LOC_Os11g43890 Expressed protein in Oryza sativa

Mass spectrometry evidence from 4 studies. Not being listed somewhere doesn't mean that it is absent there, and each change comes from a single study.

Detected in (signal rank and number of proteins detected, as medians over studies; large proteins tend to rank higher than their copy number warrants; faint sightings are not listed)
  leaf (Oryza sativa with Magnaporthe oryzae): rank 870 of 2300 (1 study)
  leaf: rank 1100 of 2200 (2 studies, 1000 to 1200)
  anther: rank 1300 of 2000 (1 study)
  shoot (Oryza sativa with Rhizoctonia solani): rank 2400 of 4300 (1 study)
  shoot: rank 2500 of 4300 (1 study)